Title: TUFT1 (Tuftelin), Homo sapiens

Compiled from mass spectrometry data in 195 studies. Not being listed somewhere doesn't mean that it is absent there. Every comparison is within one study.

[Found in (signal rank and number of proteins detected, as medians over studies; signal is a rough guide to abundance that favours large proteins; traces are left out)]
sweat: rank 190 of 920 (2 studies, 180 to 200)
epidermis: rank 450 of 2300 (3 studies, 320 to 1300)
IMR-90 cells: rank 860 of 7500 (1 study)
stratum corneum: rank 700 of 3500 (1 study)
blastocyst: rank 1500 of 5800 (1 study)
epidermis of skin equivalent: rank 1300 of 3700 (1 study)
skin: rank 1300 of 3700 (5 studies, 220 to 2100)
bronchial epithelial cells (Homo sapiens with Severe acute respiratory syndrome coronavirus 2): rank 1600 of 5400 (1 study)
bronchial epithelial cells (Homo sapiens with Severe acute respiratory syndrome-related coronavirus): rank 1700 of 5400 (1 study)
BeWo b30 cells: rank 1500 of 4000 (1 study)
NCI-H1568 cells: rank 2000 of 7200 (1 study)
LX-2 cells: rank 2100 of 7300 (2 studies, 1900 to 2300)
alveoli: rank 950 of 1400 (1 study)
bronchial epithelial cells: rank 1900 of 5500 (1 study)
esophagus: rank 2100 of 5800 (3 studies, 1600 to 3200)
skin organoid epidermis: rank 2300 of 7100 (1 study)
SCaBER cells: rank 2200 of 5400 (1 study)
transplanted colon organoids: rank 2700 of 6700 (1 study)
DU145 cells: rank 2700 of 6200 (2 studies, 2300 to 3100)
head and neck squamous cell carcinoma tumor: rank 3300 of 9200 (1 study)
ARPE-19 cells: rank 2800 of 6600 (2 studies)
U2OS cells: rank 3000 of 7500 (8 studies, middle half 2600 to 3600)
keratinocytes: rank 2500 of 4900 (1 study)
kidney tubular epithelial cells: rank 3500 of 9200 (1 study)
HPAC cells: rank 2900 of 6100 (1 study)
HUVEC-CS cells: rank 2800 of 5900 (1 study)
RERF-LC-KJ cells: rank 2100 of 3300 (1 study)
cancer-associated fibroblasts: rank 3000 of 6400 (1 study)
Caco-2 cells: rank 3200 of 7100 (2 studies, 1800 to 4600)
luminal progenitor cells: rank 2900 of 5800 (1 study)
glioblastoma cells: rank 3600 of 8700 (2 studies, 2700 to 4600)
22Rv1 cells: rank 2800 of 5000 (2 studies, 2300 to 3300)
iPSC-derived myoblasts: rank 3000 of 5700 (1 study)
Jurkat cells: rank 3800 of 8800 (2 studies, 1600 to 6000)
HaCaT cells: rank 3800 of 8400 (3 studies, 3400 to 4700)
cancer cell lines: rank 3500 of 6900 (2 studies, 2800 to 4200)
RKO cells: rank 3300 of 5900 (1 study)
organotypic epidermis: rank 3500 of 6700 (1 study)
BLM cells: rank 3800 of 7700 (1 study)
NCI-H1975 cells: rank 3900 of 7900 (1 study)
BT-549 cells: rank 3400 of 6100 (2 studies, 3300 to 3500)
OVCAR-8 cells: rank 3600 of 6600 (1 study)
HFFF2 cells: rank 3600 of 6700 (1 study)
osteosarcoma cells: rank 3700 of 7100 (1 study)
SK-MEL-147 cells: rank 4000 of 8000 (1 study)
induced pluripotent stem cells: rank 4000 of 7800 (3 studies, 2900 to 4800)
RCC4 cells: rank 3600 of 6300 (1 study)
giant cell tumor of bone cells: rank 3800 of 7000 (1 study)
SW1990 cells: rank 3900 of 7000 (1 study)
SNU-423 cells: rank 3700 of 6600 (1 study)
colorectal tumor: rank 4600 of 10000 (1 study)
GAMG cells: rank 3900 of 7000 (2 studies, 3700 to 4000)
hTERT RPE-1 cells: rank 4100 of 7800 (2 studies, 3700 to 4500)
lung tumor: rank 3800 of 6800 (2 studies, 3800 to 3900)
NCI-H2030 cells: rank 4200 of 7900 (1 study)
AGS cells: rank 3800 of 6500 (2 studies, 3200 to 4400)
colon goblet cells: rank 3900 of 6800 (1 study)
EBC-1 cells: rank 4000 of 7100 (1 study)
HMC3 cells: rank 4400 of 8100 (2 studies, 3500 to 5200)
MDA-MB-231 cells: rank 4400 of 7900 (6 studies, 2000 to 6500)
Hep3B2.1-7 cells: rank 4000 of 6600 (1 study)
iPSC-derived midbrain progenitor cells: rank 4100 of 6700 (1 study)
SaOS-2 cells: rank 4200 of 7000 (1 study)
osteoblasts: rank 4200 of 7100 (1 study)
BT-20 cells: rank 4500 of 8100 (1 study)
LS1034 cells: rank 4500 of 7900 (1 study)
HaCaT cells (Homo sapiens with Human alphaherpesvirus 1): rank 3900 of 5800 (1 study)
A-498 cells: rank 4400 of 7400 (1 study)
MFM223 and MDA-MB-231 cells: rank 4300 of 6900 (1 study)
prostate cancer organoids: rank 4400 of 7100 (1 study)
induced hepatocytes: rank 4000 of 5900 (1 study)
SH-SY5Y cells: rank 4800 of 8400 (1 study)
iPSC-derived cardiomyocytes: rank 5500 of 11000 (1 study)
MCF7 and T47D cells: rank 4500 of 7400 (1 study)
pancreas: rank 4100 of 6200 (1 study)
KBM-7 cells: rank 4500 of 7500 (1 study)
GP2d cells: rank 4300 of 6700 (1 study)
MCF7 cells: rank 4400 of 6900 (9 studies, middle half 2700 to 4600)
colorectal cancer organoids: rank 4200 of 6200 (1 study)
Calu-3 cells (Homo sapiens with Severe acute respiratory syndrome coronavirus 2): rank 4600 of 7400 (3 studies, 2500 to 4900)
PANC-1 cells: rank 4700 of 7800 (3 studies, 3800 to 5900)
TIG-3 cells: rank 4400 of 6700 (1 study)
A549 cells: rank 4800 of 7700 (8 studies, middle half 4400 to 5100)
BT-474 cells: rank 4900 of 8000 (2 studies, 3200 to 6500)
293T cells (Homo sapiens with Severe acute respiratory syndrome coronavirus 2): rank 4800 of 7600 (1 study)
HT-29 cells: rank 5000 of 8300 (2 studies, 3700 to 6200)
AsPC-1 cells: rank 4500 of 6700 (1 study)
Merkel cell carcinoma xenograft tumor (Homo sapiens with Mus musculus): rank 5700 of 11000 (1 study)
Caco-2 cells (Homo sapiens with Severe acute respiratory syndrome coronavirus 2): rank 4700 of 7400 (1 study)
SKOV3-IP1 cells: rank 4400 of 6300 (1 study)
H441 cells: rank 4800 of 7600 (1 study)
HEK293 cells: rank 5000 of 8200 (9 studies, middle half 4500 to 5100)
hESC-derived organoids: rank 4700 of 7200 (1 study)
293T cells: rank 4800 of 7600 (1 study)
A549 cells (Homo sapiens with Influenza A virus): rank 5200 of 8800 (2 studies, 5200 to 5300)
MM.1S cells: rank 5100 of 8300 (1 study)
Calu-3 cells: rank 4800 of 7400 (2 studies, 4600 to 5100)
A431 cells: rank 5000 of 8000 (2 studies, 4800 to 5300)
HFFF2 cells (Homo sapiens with Human betaherpesvirus 5): rank 4700 of 6800 (1 study)
bone marrow mesenchymal stem cells: rank 4800 of 7100 (1 study)
embryoid bodies: rank 4900 of 7200 (1 study)
cultured breast cell line: rank 4800 of 6900 (1 study)
Flp-In T-REx 293 cells: rank 5200 of 8300 (1 study)
prostate cancer cells: rank 5700 of 9600 (1 study)
colon organoids: rank 5000 of 7500 (1 study)
iPSC-derived dopaminergic neurons: rank 5500 of 8800 (1 study)
Huh7 cells (Homo sapiens with Severe acute respiratory syndrome coronavirus 2): rank 5100 of 7600 (1 study)
HCT116 cells: rank 5700 of 9100 (2 studies, 5000 to 6300)
NB1 cells: rank 5500 of 8300 (2 studies, 4500 to 6400)
HT-1080 cells: rank 5700 of 8900 (1 study)
Huh7 cells: rank 5700 of 8700 (4 studies, 4300 to 6600)
LPS141 cells: rank 5600 of 8200 (1 study)
HFFF-TERT fibroblasts (Homo sapiens with Human betaherpesvirus 5): rank 5400 of 7800 (1 study)
PSN1 cells: rank 5900 of 8900 (1 study)
MDA-MB-468 cells: rank 6500 of 11000 (1 study)
1321N1 cells: rank 6500 of 11000 (1 study)
SW480 cells: rank 5900 of 8500 (1 study)
T-REx-293 cells: rank 6100 of 8900 (1 study)
MAST109 cells: rank 6100 of 8700 (1 study)
LS180 cells: rank 6800 of 11000 (1 study)
D283 Med cells: rank 6400 of 9600 (1 study)

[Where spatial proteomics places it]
nucleus (UniProt gives secreted): U2OS cells
cytosol (UniProt gives secreted): SGBS preadipocytes

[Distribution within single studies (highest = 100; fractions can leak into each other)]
biliary tract cancer cell lines 100, urinary tract cancer cells 43, esophagus cancer cell lines 42, upper aerodigestive tract cancer cell lines 39, down to haematopoietic and lymphoid cancer cell lines 9
BT-20 cells 100, HCC38 cells 48, HCC1143 cells 47, MCF7 cells 43, down to CAL-51 cells 26
HCC1599 cells 100, BT-549 cells 82, MDA-MB-468 cells 55, MDA-MB-231 cells 54, down to HCC2157 cells 37
SNU-182 cells 100, SNU-387 cells 76, HLE cells 49, PH5CH hepatocytes 49, down to HepG2 cells 3
NCI-H1975 cells 100, BLM cells 99, SK-MEL-147 cells 88, NCI-H2030 cells 81, down to SK-MEL-2 cells 8
HPAC cells 100, SW1990 cells 54, PANC-1 cells 47, AsPC-1 cells 35, down to MIA PaCa-2 cells 3
U2OS cells 100, GAMG cells 18, RKO cells 11, A549 cells 9, down to HepG2 cells 2
SNU-182 cells 100, SNU-387 cells 77, PH5CM-LTb1 cells 58, HLE cells 49, down to HepG2 cells 3

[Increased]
NS1 G184R vs NS1 G184 virus (dsRNA-binding mutant, F103/M106 background) — human A549 cells — quantified only in dsRBD mutant FM G184R (n=6)
bleomycin (60 ug/mL, 72 h) vs DMSO control — human A549 lung adenocarcinoma cells — 1.7x (n=5)
LPS (24 h) vs untreated — differentiated polarized monolayers of human ARPE-19 cells — 1.3x (n=3)
RS-35d (20 µM, 24 h) vs DMSO vehicle — human BxPC-3 pancreatic ductal adenocarcinoma cells — 7.6x (n=3)
alpha variant SARS-CoV-2 (7 days) vs not infected — human Calu-3 lung adenocarcinoma cells — 1.4x (n=3)
STBD1 siRNA knockdown vs control siRNA — human clear cell renal cell carcinoma (ccRCC) cell line cells — 3x (n=3)
covalent PIN1 inhibitor CL41 vs DMSO — cultured human cells — 1.4x (n=2)
covalent PIN1 inhibitor CL71 vs DMSO — cultured human cells — 1.5x (n=2)
embryoid body differentiation vs undifferentiated stem cells — embryoid bodies differentiated from human HS980 embryonic stem cells vs human HS980 embryonic stem cells — 2.1x (n=3)
orthochromatic stage vs polychromatophilic stage — FACS-sorted erythroid cells from in vitro differentiation of human CD34+ hematopoietic stem and progenitor cells — 3.9x (n=4)
neoplastic parenchyma vs histologically healthy acinar parenchyma — microdissected parenchymal regions of pancreas from pancreatic ductal adenocarcinoma patients — 4.2x (n=9)
gefitinib-resistant HCC827/GR vs parental HCC827 — human HCC827 lung adenocarcinoma cells — 1.6x (n=3)
auxin-induced UPF1 depletion (6 h) vs DMSO — human HCT116 cells with auxin-inducible degron-tagged UPF1 — 2.2x (n=4)
auxin-induced UPF1 depletion (15 h) vs DMSO — human HCT116 cells with auxin-inducible degron-tagged UPF1 — 2.2x (n=5)
auxin-induced UPF1 depletion (18 h) vs DMSO — human HCT116 cells with auxin-inducible degron-tagged UPF1 — 1.8x (n=5)
auxin-induced UPF1 depletion (24 h) vs DMSO — human HCT116 cells with auxin-inducible degron-tagged UPF1 — 2.5x (n=4)
hypoxia (1% O2, 1 week) vs normoxia (21% O2) — human HEK293 wild-type cells — 1.6x (n=3)
MG132 vs DMSO in complete medium — human HEK293T cells — 3.8x (n=4)
MG132 vs DMSO in cysteine-free medium — human HEK293T cells — 2.8x (n=4)
MLN4924 vs DMSO in cysteine-free medium — human HEK293T cells — 1.6x (n=4)
acetaminophen plus interleukin-6 vs interleukin-6 alone — human HepG2 hepatoma cells — 4.2x (n=3)
acetaminophen vs DMSO vehicle — human HepG2 hepatoma cells — 3x (n=3)
diclofenac vs DMSO vehicle — human HepG2 hepatoma cells — 1.7x (n=3)
MG132 (from 2 h after infection) vs no MG132, in vaccinia virus infection at 12 h — human HFFF-TERT fibroblasts — 2.2x (n=3)
elesclomol with CuCl2 vs vehicle (DMSO) — human HT-1080 fibrosarcoma cells — 4.1x (n=3)
Inflachromene (5 days) vs untreated — proliferative early-passage human IMR90 lung fibroblasts — 1.6x (n=3)
DMAG-17 (3 days) vs untreated — proliferative early-passage human IMR90 lung fibroblasts — 2.3x (n=3)
induced hepatocytes vs iPSCs, both control — induced hepatocytes differentiated from human iPSCs in culture vs human induced pluripotent stem cells — quantified only in iHep control (n=5)
day 17 of differentiation vs day 0 — human induced pluripotent stem cells differentiated into keratinocytes in culture — 2.2x (n=5)
passage 0 vs day 17 of differentiation — human induced pluripotent stem cells differentiated into keratinocytes in culture — 1.6x (n=5)
day 7 of differentiation vs day 0 iPSCs — human Ff-I01 iPSCs differentiated into hepatocyte-like cells in 2D culture — 1.5x (n=3)
day 9 of differentiation vs day 0 iPSCs — human Ff-I01 iPSCs differentiated into hepatocyte-like cells in 2D culture — 2.4x (n=3)
day 11 of differentiation vs day 0 iPSCs — human Ff-I01 iPSCs differentiated into hepatocyte-like cells in 2D culture — 2.6x (n=3)
day 13 of differentiation vs day 0 iPSCs — human Ff-I01 iPSCs differentiated into hepatocyte-like cells in 2D culture — 2.1x (n=3)
day 21 of differentiation vs day 0 iPSCs — human Ff-I01 iPSCs differentiated into hepatocyte-like cells in 2D culture — 1.7x (n=3)
differentiation day 3 (72 h) vs proliferating myoblasts (day -1) — immortalized human KM155C25 skeletal muscle satellite cells — 1.4x (n=3)
differentiation day 4 (96 h) vs proliferating myoblasts (day -1) — immortalized human KM155C25 skeletal muscle satellite cells — 1.8x (n=3)
squamous cell carcinoma vs adenocarcinoma — early-stage non-small cell lung cancer tumours — 1.5x (n=32)
TGFb vs serum-free medium alone — human LX2 hepatic stellate cells — 1.8x (n=3)
long-term estrogen-deprived (LTED) vs parental, both serum-starved and unstimulated — human MCF7 breast cancer cells — 2.1x (n=3)
tamoxifen-resistant (TAMR) vs parental, both serum-starved and unstimulated — human MCF7 breast cancer cells — 3x (n=3)
long-term estrogen-deprived (LTED) cells in their own estrogen-free medium vs parental cells in normal medium — human MCF7 breast cancer cells — 2.7x (n=3)
tamoxifen-resistant (TAMR) cells with 4-hydroxytamoxifen vs parental cells in normal medium — human MCF7 breast cancer cells — 4.1x (n=3)
palbociclib (7 days) vs DMSO, in serum-containing medium — human MDA-MB-231 breast cancer cells — 2x (n=2)
palbociclib (7 days) vs DMSO, serum-free medium for the last 24 h — human MDA-MB-231 breast cancer cells — 2.1x (n=3)
CD44 siRNA knockdown vs control — human MDA-MB-468 breast cancer cells — 1.5x (n=3)
pomalidomide (24 h) vs DMSO — human MM.1S multiple myeloma cells — 1.3x (n=2)
3 nM carfilzomib (16 h) vs DMSO — human OPM2 multiple myeloma cells — 1.5x (n=3)
RMC-7977 (168 h) vs DMSO — human PANC-1 pancreatic cancer cells — 2.7x (n=3)
5 uM brequinar (24 h) vs DMSO — human PaTu-8988T pancreatic cancer cells — 1.9x (n=3)
12 h after enzymatic dissociation vs undissociated monolayer — human induced pluripotent stem cell-derived retinal pigment epithelium monolayers — 3.8x (n=3)
48 h after enzymatic dissociation vs undissociated monolayer — human induced pluripotent stem cell-derived retinal pigment epithelium monolayers — 2.4x (n=3)
palbociclib alone (enlarged) vs palbociclib plus Torin1 for 6 days — human RPE1 cells arrested in G1 with palbociclib — 1.7x (n=3)
abrocitinib 4 weeks vs before treatment, lesional skin — skin tape strips from adults with moderate-to-severe atopic dermatitis, abrocitinib arm — 2.3x (n=11)
500 nM decitabine vs untreated — human SKOV3-IP1 ovarian cancer cells — 4x (n=3)
hypoxia vs normoxia, both at pH 7.4 — human SW1222 colorectal cancer cells — 1.6x (n=3)
hypoxia vs normoxia, both at pH 6.4 — human SW1222 colorectal cancer cells — 1.5x (n=3)
2% DMSO vs N2B27 medium without DMSO — human naive pluripotent stem cells differentiated in 2D culture toward trophectoderm — 2.1x
temozolomide for 21 days vs untreated — human U251 glioblastoma cells under continuous temozolomide treatment — 1.5x (n=5)
TBXT-inhibiting DARPin D4 vs control DARPin E3_5, both with non-targeting sgRNA — human UM-Chor1 chordoma cells expressing Cas9 — 2.6x (n=3)
TBXT-inhibiting DARPin D4 vs control DARPin E3_5, both with IGFBP3 knockout — human UM-Chor1 chordoma cells expressing Cas9 — 1.9x (n=3)

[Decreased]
22Rv1 prostate cancer cells vs benign RWPE-1 cells, both in MEM — human 22Rv1 prostate cancer cells vs human RWPE-1 benign prostate epithelial cells — 3.8x (n=3)
ITM2B knockdown vs control — migrasomes purified from human 786-O renal carcinoma cells — 1.6x (n=3)
thalidomide-degrader-resistant vs parental — human A1847 ovarian cancer cells — 2.5x (n=4)
A. baumannii outer membrane vesicles (100 μg/ml, 3 h) vs PBS — human A549 lung epithelial cells — 1.5x (n=5)
c9+FTLD-TDP vs healthy control — brain tissue from human donors — 3.8x (n=10)
Torin plus ATR inhibitor vs Torin alone — cultured human cells (FamC set) — 1.6x (n=4)
Torin plus ATR inhibitor vs Torin alone — cultured human cells (FamB set) — 1.8x (n=4)
14 days of differentiation (PBS) vs undifferentiated — human neural stem cells differentiated in culture for 14 days vs human neural stem cells in culture — 2.5x (n=3)
active eosinophilic esophagitis vs controls without active disease — esophageal biopsies from people — 1.7x (n=15)
BI03058451 (1 µM, 24 h) vs DMSO — human HEK293 cells — 1.7x (n=3)
cycloheximide (100 µg/ml, 24 h) vs DMSO — human HEK293 cells — 1.5x (n=3)
CC-885 (1 µM, 24 h) vs DMSO — human HEK293 cells — 1.6x (n=3)
miR-34a vs negative control siRNA — human HEK293T cells — 1.8x (n=5)
abasic-modified miR-34a vs negative control siRNA — human HEK293T cells — 1.7x (n=5)
Torin2 (24 h) vs DMSO — human HMC3 microglial cells — 2.9x (n=3)
hydrogen peroxide (2 h, lysed 24 h later) vs untreated — proliferative early-passage human IMR90 lung fibroblasts — 1.6x (n=3)
day 4 vs day 0 of neuronal differentiation — H9 human embryonic stem cells differentiating into induced neurons by NGN2 induction — 1.8x (n=2)
day 6 vs day 0 of neuronal differentiation — H9 human embryonic stem cells differentiating into induced neurons by NGN2 induction — 1.8x (n=2)
day 8 vs day 0 of neuronal differentiation — H9 human embryonic stem cells differentiating into induced neurons by NGN2 induction — 1.4x (n=2)
day 10 vs day 0 of neuronal differentiation — H9 human embryonic stem cells differentiating into induced neurons by NGN2 induction — 1.6x (n=2)
day 12 vs day 0 of neuronal differentiation — H9 human embryonic stem cells differentiating into induced neurons by NGN2 induction — 1.9x (n=2)
lesional vs non-lesional skin of psoriasis patients — laser-microdissected inner epidermis (excluding stratum corneum) of human skin biopsies — 1.8x (n=8)
lesional psoriasis skin vs healthy control skin — laser-microdissected inner epidermis (excluding stratum corneum) of human skin biopsies — 2.1x (n=8)
day 60 vs day 5 of maturation, cTnC D65A mutant — human iPSC-derived cardiomyocytes — quantified only in D65A day 5 (n=3)
LNCaP prostate cancer cells vs benign RWPE-1 cells, both in MEM — human LNCaP prostate cancer cells vs human RWPE-1 benign prostate epithelial cells — 4.8x (n=3)
A-83-01 vs no inhibitor, both with TGFb — human LX2 hepatic stellate cells — 1.7x (n=3)
ALKAL2 with lorlatinib vs ALKAL2 alone, 24 h — human NB1 neuroblastoma cells — 1.5x (n=2)
vvDD-IL2 vaccinia virus infection vs mock — human PANC-1 pancreatic carcinoma cells — 1.4x (n=4)
PC3 prostate cancer cells vs benign RWPE-1 cells, both in MEM — human PC3 prostate cancer cells vs human RWPE-1 benign prostate epithelial cells — 4.3x (n=3)
KSFM vs MEM culture medium in RWPE-1 cells — human RWPE-1 benign prostate epithelial cells — 4.5x (n=3)
10 µM TCBPS vs DMSO (8 days) — in vitro differentiated human SGBS adipocytes — quantified only in DMSO 8 days (n=4)
differentiation for 10 days vs undifferentiated, wild type — human SH-SY5Y neuroblastoma cells — 2x (n=3)
2 days after wounding vs 1 day after wounding — full-thickness skin biopsies from leg wounds of healthy older adults — 1.3x (n=14)
7 days after wounding vs 1 day after wounding — full-thickness skin biopsies from leg wounds of healthy older adults — 1.4x (n=14)

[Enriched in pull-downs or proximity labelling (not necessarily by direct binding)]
TRIM24 pull-down vs IgG — RIME pull-downs from human MCF-7 cells — quantified only in MCF-7 TRIM24 (n=4)

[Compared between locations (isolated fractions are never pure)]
late vs early endosomes, infected without amphotericin B — Homo sapiens A549 cells — 1.8x higher (n=3)
HepG2 cells vs PH5CH hepatocytes — Homo sapiens — 14x lower (n=3)
HT-29 cells vs iPSCs — Homo sapiens — 2.3x higher (n=3)

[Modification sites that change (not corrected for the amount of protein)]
S378 phosphorylation (Q9NNX1): 500 nM HSND80 (4 h) vs DMSO — human MDA-MB-231 breast cancer cells — 1.9x lower (n=4)
S378 phosphorylation (Q9NNX1): vvDD-IL2 vaccinia virus infection vs mock — human PANC-1 pancreatic carcinoma cells — 1.8x lower (n=4)
S378 phosphorylation (Q9NNX1): LB-100 (4 µM, 12 h) vs untreated — human SW-480 colorectal adenocarcinoma cells — quantified only in LB-100 (n=4)